PP_1738, Serine/threonine protein kinase in Pseudomonas putida [Q88M37]

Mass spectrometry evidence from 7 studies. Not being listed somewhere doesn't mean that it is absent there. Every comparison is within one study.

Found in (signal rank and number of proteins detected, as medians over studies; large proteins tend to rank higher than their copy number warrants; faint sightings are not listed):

- cultured cells [rank 1100 of 2000 (6 studies, 650 to 1400)]

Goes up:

- Pseudomonas putida KT2440 cells in early exponential growth | 0.2 mM NaF vs no NaF in crcB deletion | 2.3× (n=3)

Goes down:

- Pseudomonas putida KT2440 strain HGL0638 cultured in M9 glucose medium | isoprenol vs no isoprenol | 2× (n=3)
- Pseudomonas putida KT2440 cells | 50 uM PQQ vs DMSO, start-phase culture | 1.9× (n=4)